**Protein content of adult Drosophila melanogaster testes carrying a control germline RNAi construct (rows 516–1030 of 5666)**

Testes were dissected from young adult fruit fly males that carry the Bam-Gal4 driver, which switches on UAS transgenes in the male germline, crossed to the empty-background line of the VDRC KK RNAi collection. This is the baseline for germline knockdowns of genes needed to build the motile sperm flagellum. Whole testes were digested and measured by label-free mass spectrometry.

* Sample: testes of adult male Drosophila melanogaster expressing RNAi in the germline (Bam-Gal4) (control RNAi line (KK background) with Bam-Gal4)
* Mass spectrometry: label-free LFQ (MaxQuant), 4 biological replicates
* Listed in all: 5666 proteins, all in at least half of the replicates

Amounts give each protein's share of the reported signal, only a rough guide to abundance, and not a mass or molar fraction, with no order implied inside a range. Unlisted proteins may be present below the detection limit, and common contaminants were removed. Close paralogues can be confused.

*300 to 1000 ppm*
gene	name
AOX3	Aldehyde oxidase 3, isoform A
ATPsyndelta	ATP synthase F(1) complex subunit delta, mitochondrial
BcDNA:AT30027	FI08349p
BcDNA:RE33866	ATP synthase F1 subunit epsilon
BEST:GH11240	Bifunctional purine biosynthesis protein ATIC
CG1354	Obg-like ATPase 1
Cka	Connector of kinase to AP-1, isoform A
cora	Protein 4.1 homolog
coro	Coronin
Cs2	Citrate synthase
D1	Chromosomal protein D1
Dlst	Dihydrolipoyllysine-residue succinyltransferase component of 2-oxoglutarate dehydrogenase complex, mitochondrial
Dmel\CG14355	GH11706p
Dmel\CG3085	Tektin
Dmel\CG33235	Uncharacterized protein
Efhc1.1	EF-hand domain containing 1.1
eIF3m	Eukaryotic translation initiation factor 3 subunit M
Gapdh3	Glyceraldehyde-3-phosphate dehydrogenase
GstE3	FI01423p
hts	Hu li tai shao, isoform P
Idh3b	Isocitric dehydrogenase subunit beta
LManII	Alpha-mannosidase
Mgtor	Nucleoprotein TPR
Nacalpha	Nascent polypeptide-associated complex subunit alpha
ND-30	NADH dehydrogenase [ubiquinone] iron-sulfur protein 3, mitochondrial
Nup358	E3 SUMO-protein ligase RanBP2
orb2	Translational regulator orb2
Prosbeta5	Proteasome subunit beta type
r	Multifunctional protein r
RpL36A	IP17351p
Rpn7	26S proteasome non-ATPase regulatory subunit 6
RpS29	Small ribosomal subunit protein uS14
Rpt3	26S proteasome regulatory subunit 6B
Rpt3R	26S proteasome regulatory subunit 6B
Rsph4a	GH13165p
sds22	GH07711p
Sgt	LD24721p
tacc	Transforming acidic coiled-coil protein, isoform K
zda	peptidylprolyl isomerase

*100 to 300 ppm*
symbol	protein_name
128up	Guanylate binding protein 128up
Acbp1	Acyl-CoA binding protein 1, isoform A
Acbp2	Acyl-CoA-binding protein homolog
Acsf3	Acyl-CoA synthetase family member 3
Act87E	Actin-87E
ade3	
Afg3l2	AFG3 like matrix AAA peptidase subunit 2, isoform A
AIF	Putative apoptosis-inducing factor 1, mitochondrial
Ak1	Adenylate kinase 1
Ak2	Adenylate kinase 2
Aldh-III	Aldehyde dehydrogenase
alien	COP9 signalosome complex subunit 2
alphaCOP	Coatomer subunit alpha
alt	Aluminum tubes, isoform G
AMPdeam	AMP deaminase
anon-WO0118547.327	Uncharacterized protein, isoform A
anon-WO0140519.111	isocitrate dehydrogenase (NAD(+))
anon-WO0140519.124	Uncharacterized protein, isoform C
anon-WO0140519.186	GPI ethanolamine phosphate transferase 1
anon-WO0140519.32	GEO04222p1
anon-WO0140519.42	GH12158p
anon-WO0140519.45	Uncharacterized protein, isoform A
anon-WO0140519.78	GH07855p
anon-WO0172774.24	UBX domain-containing protein 4
Anp32a	Acidic leucine-rich nuclear phosphoprotein 32 family member A
AnxB9	Annexin B9
Apc	APC-like, isoform A
ApepP	Xaa-Pro aminopeptidase ApepP
Apl	Apollo, isoform A
Ar5	LD24679p
Arf1	ADP-ribosylation factor 1
AsnRS	Asparagine--tRNA ligase, cytoplasmic
AspRS	Aspartate--tRNA ligase, cytoplasmic
ATPsynB	ATP synthase subunit b, mitochondrial
ATPsynCF6	ATP synthase-coupling factor 6, mitochondrial
ATPsynCF6L	ATP synthase, coupling factor 6-like
ATPsynE	ATP synthase F(0) complex subunit e, mitochondrial
ATPsynF	Putative ATP synthase subunit f, mitochondrial
Atx2	Ataxin-2 homolog
aub	Protein aubergine
B52	Serine-arginine protein 55
BcDNA:AT22273	AT22273p
BcDNA:GH28351	GH28351p
BcDNA:RE36920	Heat shock factor-binding protein 1
BcDNA:RH09070	RH09070p
BEST:LD29996	GH21273p
beta'COP	Coatomer subunit beta'
betaCOP	Coatomer subunit beta
BG:DS01068.11	RING-type E3 ubiquitin transferase
bif	Bifocal, isoform D
bur	GMP synthase (glutamine-hydrolyzing)
CAH13	Carbonic anhydrase 13
capt	Adenylyl cyclase-associated protein
cathD	Cathepsin D
Ccdc13	FI23334p1
Cdc37	Hsp90 co-chaperone Cdc37
CG10616	Protein odr-4 homolog
CG11688	Aminopeptidase
CG11779-RB	Mitochondrial import inner membrane translocase subunit TIM44
CG12375	Beta-lactamase-like protein 2 homolog
cg1316	RE70333p
CG15014	THUMP domain-containing protein 1 homolog
CG15158	AT22559p
CG16758-RF	Purine nucleoside phosphorylase
CG17014	LD01461p
CG17093	GH11711p
CG17401	GH01042p
CG17896	Probable methylmalonate-semialdehyde/malonate-semialdehyde dehydrogenase [acylating], mitochondrial
CG18335	CIMIP2 protein CG18335
CG18675	Cilia- and flagella-associated protein 298
CG3107	Presequence protease, mitochondrial
CG31652	FI23230p1
CG33187	Uncharacterized protein, isoform B
CG3760	Protein CDV3 homolog
CG4572-RC	Carboxypeptidase
CG4968	Ubiquitin thioesterase otubain-like
CG8635	Zinc finger CCCH domain-containing protein 15 homolog
CG8665-RA	10-formyltetrahydrofolate dehydrogenase
CG9588	26S proteasome non-ATPase regulatory subunit 9
CG9705	Cold shock domain-containing protein CG9705
cher	Cheerio, isoform G
Clc	Clathrin light chain
ClpP	ATP-dependent Clp protease proteolytic subunit
ClpX	Caseinolytic protease chaperone subunit, isoform A
cocoon	TAR DNA-binding protein 43
Col4a1	Collagen alpha-1(IV) chain
Cont	Contactin
COX4	Cytochrome c oxidase subunit 4
COX4L	Cytochrome c oxidase subunit 4
COX5B	Cytochrome c oxidase subunit 5B, isoform A
COX5BL	Cytochrome c oxidase subunit 5B-like
COX6B	Cytochrome c oxidase subunit
COX6CL	AT20031p
Cpr	NADPH--cytochrome P450 reductase
Cse1	Exportin-2
CSN4	COP9 signalosome complex subunit 4
CSN5	COP9 signalosome complex subunit 5
CT11751	Uncharacterized protein, isoform A
Cth	cystathionine gamma-lyase
ctrip	E3 ubiquitin-protein ligase
CtsK2	GH01592p
CtsL1	Cathepsin L1
Cul3	Cullin 3, isoform F
cype	Cyclope, isoform A
Cys	Cystatin-like protein
CysRS-m	Cysteine--tRNA ligase
Cyt-c1	Cytochrome c1, heme protein, mitochondrial
Cyt-c1L	Cytochrome c1, heme protein, mitochondrial
DCTN2-p50	Dynactin subunit 2
Dhc36C	Dynein axonemal heavy chain 7
Dhc98D	Dynein-1, subspecies f
Dhod	Dihydroorotate dehydrogenase (quinone), mitochondrial
Dic2	Dicarboxylate carrier 2
DIP1	DISCO interacting protein 1, isoform D
dj-1beta	Protein dj-1beta
Dmel\CG10064	Cilia- and flagella-associated protein 52
Dmel\CG10184	LD34157p
Dmel\CG10254	Uncharacterized protein, isoform A
Dmel\CG10317	IP09407p
Dmel\CG10527	Farnesoic acid O-methyl transferase domain-containing protein
Dmel\CG10565	LD23875p
Dmel\CG10859	GH14707p
Dmel\CG11151	GEO07753p1
Dmel\CG11327	AT06841p1
Dmel\CG11369	IP21505p
Dmel\CG11474	Sugar phosphate phosphatase
Dmel\CG11663	Uncharacterized protein, isoform A
Dmel\CG12111	AT17652p
Dmel\CG12861	AT13777p
Dmel\CG1309	GH07444p
Dmel\CG1371	Nodal modulator 3
Dmel\CG13887	Endoplasmic reticulum transmembrane protein
Dmel\CG13901	Protein DPCD
Dmel\CG1440	Bleomycin hydrolase
Dmel\CG15034	MIP13858p
Dmel\CG1532	Uncharacterized protein, isoform A
Dmel\CG1902	SD04017p
Dmel\CG2127	AT21693p
Dmel\CG2267	GH11073p
Dmel\CG31013	procollagen-proline 4-dioxygenase
Dmel\CG31161	FI06006p
Dmel\CG31473	pyridoxal 5'-phosphate synthase
Dmel\CG32026	Probable isocitrate dehydrogenase [NAD] subunit alpha, mitochondrial
Dmel\CG3323	GH14578p
Dmel\CG3397	GH17980p
Dmel\CG3517	LP03867p
Dmel\CG3788	Uridine phosphorylase
Dmel\CG4021	K Homology domain-containing protein
Dmel\CG4390	S-formylglutathione hydrolase
Dmel\CG4520	IP11229p
Dmel\CG4669	FI09606p
Dmel\CG4691	GH20441p
Dmel\CG4907	GPI ethanolamine phosphate transferase 1
Dmel\CG5062	Cilia- and flagella-associated protein 45
Dmel\CG5554	Thioredoxin-related transmembrane protein 1
Dmel\CG5762	GH07296p
Dmel\CG5787	LD23647p
Dmel\CG5886	GH01188p
Dmel\CG6028	GH23390p
Dmel\CG6470	GH25257p
Dmel\CG6567	palmitoyl-protein hydrolase
Dmel\CG6652	GH21622p
Dmel\CG6980	GH10293p
Dmel\CG7264	RE41410p
Dmel\CG7309	Protein I'm not dead yet
Dmel\CG7387	CG7387 protein
Dmel\CG8097	RE16047p
Dmel\CG8507	LD29322p
Dmel\CG8778	SD19268p
Dmel\CG8813	GH27752p
Dmel\CG8839	LD05247p
Dmel\CG8840	IP07372p
Dmel\CG8993	GEO01508p1
Dmel\CG9281	ATP-binding cassette sub-family F member 2
Dmel\CG9331	Glyoxylate reductase/hydroxypyruvate reductase
Dmel\CG9577	Delta(3,5)-Delta(2,4)-dienoyl-CoA isomerase, mitochondrial
Dmel\CG9581	GH19483p
Dmel\CG9875	GH23338p
Dnaaf6	AT12351p
DnaJ-H	DnaJ homolog, isoform A
Dnali1	Putative inner dynein arm light chain, axonemal
Dp1	Dodeca-satellite-binding protein 1, isoform A
Drp1	dynamin GTPase
EbpIII	Ejaculatory bulb-specific protein 3
eff	Ubiquitin-conjugating enzyme E2-17 kDa
eIF1A	Eukaryotic translation initiation factor 4C
eIF2alpha	Eukaryotic translation initiation factor 2 subunit 1
eIF2beta	Eukaryotic translation initiation factor 2 subunit 2
eIF3c	Eukaryotic translation initiation factor 3 subunit C
eIF3d2	Eukaryotic translation initiation factor 3 subunit D-2
eIF3e	Eukaryotic translation initiation factor 3 subunit E
eIF3h	Eukaryotic translation initiation factor 3 subunit H
eIF3k	Eukaryotic translation initiation factor 3 subunit K
eIF3l	Eukaryotic translation initiation factor 3 subunit L
eIF4E1	Eukaryotic translation initiation factor 4E1
eIF4E4	eIF-4F 25 kDa subunit
eIF4G	
eIF5B	Eukaryotic translation initiation factor 5B
EloB	Elongin-B
Elp4	Elongator complex protein 4
emb	Exportin-1
EMC1	ER membrane protein complex subunit 1
EndoGI	Endonuclease G inhibitor, isoform A
endos	Endosulfine, isoform A
Enoph	Enolase-phosphatase E1
Eps-15	Epidermal growth factor receptor pathway substrate clone 15, isoform B
eRF1	Eukaryotic peptide chain release factor subunit 1
ergic53	Ergic53, isoform A
ERp44	Endoplasmic reticulum protein 44, isoform C
Est-6	Esterase-6
faf	Probable ubiquitin carboxyl-terminal hydrolase FAF
Faf2	Fas-associated factor 2, isoform A
Fgop2	FGFR1 oncogene partner 2 homolog
Fim	FI19014p1
Fkbp14	peptidylprolyl isomerase
Fkbp39	39 kDa FK506-binding nuclear protein
Fpgs2	AT16211p
Fum1	fumarate hydratase
Fum4	fumarate hydratase
G6pd	Glucose-6-phosphate 1-dehydrogenase
Gapdh1	Glyceraldehyde-3-phosphate dehydrogenase 1
Gclm	GCS light chain
GCS2alpha	Glucosidase II subunit alpha
gdrd	GEO12017p1
gish	non-specific serine/threonine protein kinase
Gld2	Poly(A) RNA polymerase gld-2 homolog A
GlnRS	Probable glutamine--tRNA ligase
glo	AT27789p
gom	AT01821p
Gpdh1	Glycerol-3-phosphate dehydrogenase [NAD(+)], cytoplasmic
Gpo3	Glycerol-3-phosphate dehydrogenase
grsm	GH27579p
Grx5	Glutaredoxin-related protein 5, mitochondrial
GstD3	Inactive glutathione S-transferase D3
GstD4	Glutathione S-transferase D4
GstD5	Glutathione S-transferase D5
GstE12	Glutathione S transferase E12, isoform A
GstO1	Glutathione S transferase O1
GstO2	Glutathione S transferase O2, isoform B
GstT1	Glutathione S transferase T1
h-cup	CG6130 protein
Hex-t2	Hexokinase type 2
Hibadh	3-hydroxyisobutyrate dehydrogenase, mitochondrial
hnRNP U	Uncharacterized protein, isoform B
HnRNP-K	Heterogeneous nuclear ribonucleoprotein K, isoform A
hppy	Mitogen-activated protein kinase kinase kinase kinase
Hrb27C	Heterogeneous nuclear ribonucleoprotein 27C
Hrs	Hepatocyte growth factor-regulated tyrosine kinase substrate
Hsdl2	Hydroxysteroid dehydrogenase-like protein 2
I-2	Inhibitor-2
Ide	Insulin-degrading enzyme
Idgf3	Chitinase-like protein Idgf3
Idgf4	Chitinase-like protein Idgf4
Idgf6	Imaginal disk growth factor 6
Idh3a	Probable isocitrate dehydrogenase [NAD] subunit alpha, mitochondrial
Idh3g	Isocitrate dehydrogenase (NAD(+)) 3 non-catalytic subunit gamma, isoform A
IleRS	Isoleucine--tRNA ligase, cytoplasmic
Imp	IGF-II mRNA-binding protein, isoform L
Ipo9	Importin-9
Irp-1A	Aconitate hydratase
jar	Myosin heavy chain 95F
Kap-alpha1	Importin subunit alpha
Kap-alpha3	Importin subunit alpha
Khc	Kinesin heavy chain
kl-2	Dynein axonemal heavy chain 2
Klc	Kinesin light chain
klhl10	AT19737p
Kpc1	RING-type E3 ubiquitin transferase
kra	Protein krasavietz
l(3)80Fj	Lethal (3) 80Fj, isoform A
La	La protein homolog
Lam	Lamin Dm0
LamC	Lamin-C
LanB1	Laminin subunit beta-1
lark	RNA-binding protein lark
Larp4B	La-related protein Larp4B
Lasp	LIM and SH3 domain protein Lasp
Letm1	Mitochondrial proton/calcium exchanger protein
LeuRS	leucine--tRNA ligase
levy	Levy, isoform A
lig	Protein lingerer
lincRNA.224	Prolyl endopeptidase
Lnpk	Endoplasmic reticulum junction formation protein lunapark
loqs	Protein Loquacious
lut	AT20942p
lva	Protein lava lamp
lwr	Dorsal interacting protein 4
Manf	Mesencephalic astrocyte-derived neurotrophic factor homolog
mbf1	Multiprotein Bridging Factor 1
MCPH1	IP08064p
MCTS1	Malignant T-cell-amplified sequence 1 homolog
Menl-1	Malic enzyme
mfas	Midline fasciclin, isoform C
mge	Mitochondrial import receptor subunit TOM22 homolog
mgr	Prefoldin subunit 3
Mlc-c	Myosin-2 essential light chain
Mlc2	Myosin regulatory light chain 2
Mlp84B	Muscle LIM protein Mlp84B
Mms19	MMS19 nucleotide excision repair protein
Mo25	Protein Mo25
mod	DNA-binding protein modulo
Moe	Moesin/ezrin/radixin homolog 1
mora	Cysteine and histidine-rich domain-containing protein morgana
mrj	DnaJ-related co-chaperone MRJ
ms(3)76Cc	Male sterile (3) 76Cc
msk	D-Importin 7/RanBP7
mt:CoII	Cytochrome c oxidase subunit 2
Mtap	S-methyl-5'-thioadenosine phosphorylase
Mtch	LD43650p
mud	Mushroom body defect, isoform L
Nap1	LD21576p
NAT1	Eukaryotic translation initiation factor 4 gamma 2
ND-13B	NADH dehydrogenase (Ubiquinone) 13 kDa B subunit
ND-19	NADH dehydrogenase [ubiquinone] 1 alpha subcomplex subunit 8
ND-23	NADH dehydrogenase (ubiquinone) 23 kDa subunit
ND-24	NADH dehydrogenase (Ubiquinone) 24 kDa subunit, isoform A
ND-42	NADH dehydrogenase [ubiquinone] 1 alpha subcomplex subunit 10, mitochondrial
ND-49L	Complex I-49kD
ND-51L1	NADH dehydrogenase [ubiquinone] flavoprotein 1, mitochondrial
ND-B14	NADH dehydrogenase [ubiquinone] 1 alpha subcomplex subunit 6
ND-B14.5A	NADH dehydrogenase [ubiquinone] 1 alpha subcomplex subunit 7
ND-B14.5B	NADH dehydrogenase [ubiquinone] 1 subunit C2
ND-B17	GM23292p
ND-B17.2	NADH dehydrogenase [ubiquinone] 1 alpha subcomplex subunit 12
ND-B22	NADH dehydrogenase [ubiquinone] 1 beta subcomplex subunit 9
Ndg	Nidogen
NEST:bs15f01	Uncharacterized protein, isoform G
NEST:bs35c08	AT02387p
nis	LP24076p
Nmt	Glycylpeptide N-tetradecanoyltransferase
Nna1	Cytosolic carboxypeptidase Nna1
Non2	LD45195p
Nph	GEO09167p1
Npl4	Nuclear protein localization protein 4 homolog
Nrg	Neuroglian
nrv2	Sodium/potassium-transporting ATPase subunit beta-2
Ntf-2	NTF2-related export protein
Nup98-96	Nuclear pore complex protein Nup98-Nup96
Obp99c	GEO07291p1
Opa1	Dynamin-like GTPase OPA1, mitochondrial
ORY	Occludin-Related Y
Ost1	Dolichyl-diphosphooligosaccharide--protein glycosyltransferase subunit 1
OstDelta	Dolichyl-diphosphooligosaccharide--protein glycosyltransferase subunit 2
Otud6	ubiquitinyl hydrolase 1
P58IPK	LD25575p
Paf-AHalpha	Platelet-activating factor acetylhydrolase IB subunit beta homolog
PDCD-5	GEO07442p1
Pdha2	Pyruvate dehydrogenase E1 component subunit alpha
Pfdn1	GEO07746p1
Pfdn2	Probable prefoldin subunit 2
Pfdn5	Probable prefoldin subunit 5
Pgd	6-phosphogluconate dehydrogenase, decarboxylating
Pgm2b	Phosphoglucomutase 2b
PhLP3	Phosducin-like protein 3
PI31	Proteasome inhibitor PI31 subunit
pic	DNA damage-binding protein 1
pix	Protein Pixie
Pka-R2	cAMP-dependent protein kinase type II regulatory subunit
POLDIP2	GH11824p
Pp1-87B	Serine/threonine-protein phosphatase alpha-2 isoform
PpD3	protein-serine/threonine phosphatase
Ppi1	GH12664p
Ppm1	protein-serine/threonine phosphatase
Ppn	Papilin
PPO1	tyrosinase
promL	Prominin-like protein
Prosalpha2	Proteasome subunit alpha type-2
Prosalpha4T2	Proteasome subunit alpha type-7-1B
Prosalpha5	Proteasome subunit alpha type-5
Prosalpha6T	Proteasome subunit alpha type
Prosbeta1	Proteasome subunit beta type
Prosbeta3	Proteasome subunit beta type-3
Prosbeta4	Proteasome subunit beta type
Prps	ribose-phosphate diphosphokinase
prtp	Thioredoxin domain-containing protein 5 homolog
Prx4	thioredoxin-dependent peroxiredoxin
Prx6a	1-Cys peroxiredoxin
Prx6b	1-Cys peroxiredoxin
Psi	P-element somatic inhibitor, isoform C
Rab1	FI01544p
Rab11	Rab11
Rab6	Ras-related protein Rab6
Ranbp16	Ranbp16, isoform F
Rcd7	FI06002p
RFeSP	Cytochrome b-c1 complex subunit Rieske, mitochondrial
rha	Rha
Rm62	ATP-dependent RNA helicase p62
rngo	AT13091p
Rpi	ribose-5-phosphate isomerase
RpL22	Large ribosomal subunit protein eL22
RpL37-1	Large ribosomal subunit protein eL37A
RpL37A	Large ribosomal subunit protein eL43
RpL38	Large ribosomal subunit protein eL38
Rpn12R	26S proteasome non-ATPase regulatory subunit 8
Rpn5	GH11341p
RpS10a	Small ribosomal subunit protein eS10A
RpS21	Small ribosomal subunit protein eS21
Rpt6R	26S proteasome regulatory subunit 8
Rsbp15	AT09290p
Rsph1	AT19426p
RtcB	RNA-splicing ligase RtcB homolog
Saf-B	Scaffold attachment factor B, isoform B
Sap-r	BcDNA.GH08312
Scsalpha1	Succinate--CoA ligase [ADP/GDP-forming] subunit alpha, mitochondrial
Sdb	SAXO downstream of blistered
SdhAL	Succinate dehydrogenase [ubiquinone] flavoprotein subunit, mitochondrial
SdhB	Succinate dehydrogenase [ubiquinone] iron-sulfur subunit, mitochondrial
SdhBL	Succinate dehydrogenase [ubiquinone] iron-sulfur subunit, mitochondrial
Sec23	Protein transport protein SEC23
Sec24CD	Secretory 24CD, isoform C
Sec31	Protein transport protein Sec31A
SerRS	serine--tRNA ligase
SF2	LD40489p
Sgt1	CG9617 protein
Sh3beta	Sh3beta, isoform D
shrb	Charged multivesicular body protein 4
Sirt2	NAD-dependent protein deacetylase Sirt2
sle	Protein slender lobes
slgA	Proline dehydrogenase 1, mitochondrial
Sms	RE15265p
Snx1	FI18122p1
Snx6	Sorting nexin
spaw	FI11533p
Spef1b	GH24859p
Spn77Bb	Serpin 77Bb
Sps1	Inactive selenide, water dikinase-like protein
sqd	RNA-binding protein squid
sqh	Myosin regulatory light chain sqh
ssp3	Short spindle 3, isoform B
Stam	Jak pathway signal transduction adaptor molecule
Stoml2	IP15825p
Svil	Supervillin, isoform AE
t	Beta-alanyl-dopamine/carcinine hydrolase
t-Grip84	Gamma-tubulin complex component
Taldo	Probable transaldolase
TBPH	TAR DNA-binding protein 43
Tecr	very-long-chain enoyl-CoA reductase
Tektin-C	Tektin
Tom20	LD34461p
tomboy40	Mitochondrial import receptor subunit TOM40 homolog 2
Tppl	Trehalose 6-phosphate phosphatase
Tps1	BcDNA.GH08860
Trabd	RE12073p
Trxr2	Thioredoxin reductase 2, mitochondrial
Tst1	Sulfurtransferase
TTLL4B	Tubulin tyrosine ligase-like 4B, isoform B
Ubc4	Ubiquitin-conjugating enzyme E2-22 kDa
Ubc84D	Ubiquitin-conjugating enzyme E2-18 kDa
Ubr1	E3 ubiquitin-protein ligase UBR1
Ufd1	Ubiquitin fusion degradation protein 1 homolog
Uggt	UDP-glucose:glycoprotein glucosyltransferase
UQCR-14	Cytochrome b-c1 complex subunit 7
UQCR-Q	Cytochrome b-c1 complex subunit 8
Urod	Uroporphyrinogen decarboxylase
Uros2	Uroporphyrinogen-III synthase
Usp14	Ubiquitin carboxyl-terminal hydrolase
Usp7	Ubiquitin carboxyl-terminal hydrolase 7
ValRS	Valine--tRNA ligase
Vap33	VAMP-associated protein 33kDa, isoform A
Vha14-1	V-type proton ATPase subunit F 1
Vha44	V-type proton ATPase subunit C
Vha68-1	V-type proton ATPase catalytic subunit A isoform 1
Vha68-3	H(+)-transporting two-sector ATPase
VhaSFD	V-type proton ATPase subunit H
vib	Vibrator, isoform B
vig	LD07162p
vig2	SD06613p
Vinc	Vinculin
vnc	N-terminal amino-acid N(alpha)-acetyltransferase NatA
Vps13	Intermembrane lipid transfer protein Vps13
Vps4	vesicle-fusing ATPase
w-cup	World cup, isoform A
wal	Electron transfer flavoprotein subunit alpha
Wdr92	IP21091p
wupA	Troponin I
xmas	Protein xmas